# hypothetical protein (TGGT1_247960) in Toxoplasma gondii

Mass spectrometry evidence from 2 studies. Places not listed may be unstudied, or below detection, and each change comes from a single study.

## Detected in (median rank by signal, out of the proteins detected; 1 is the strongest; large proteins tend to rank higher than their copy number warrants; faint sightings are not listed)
• tachyzoites: #3300 of 5300 (1 study)

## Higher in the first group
• iron depletion (deferoxamine) vs control — Toxoplasma gondii GT1 tachyzoites purified from infected human foreskin fibroblast cultures — 2.5x (n=3)
• 1% oxygen vs 21% oxygen, in parasites with wild-type TgPRO — Toxoplasma gondii tachyzoites (RH dKU80 background) complemented with TgPRO, grown in human fibroblasts and isolated — 1.5x (n=3)